# Chlamydomonas reinhardtii Ubiquitin-like domain-containing protein (CHLRE_12g554750v5)

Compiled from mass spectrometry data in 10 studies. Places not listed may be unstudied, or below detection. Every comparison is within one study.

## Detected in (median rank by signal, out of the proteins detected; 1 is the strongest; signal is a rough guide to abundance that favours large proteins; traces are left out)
cultured cells; #1800 of 3500 (8 studies, middle half 1400 to 2000)

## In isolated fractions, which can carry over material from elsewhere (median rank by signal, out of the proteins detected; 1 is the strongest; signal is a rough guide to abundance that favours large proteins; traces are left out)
cilia; #280 of 940 (1 study)

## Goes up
high light for 24 h vs normal light — Chlamydomonas reinhardtii cells grown photoautotrophically in TP medium (strains CC-124, CC-125 and CC-4375 IFT46::YFP) — 1.6x (n=12)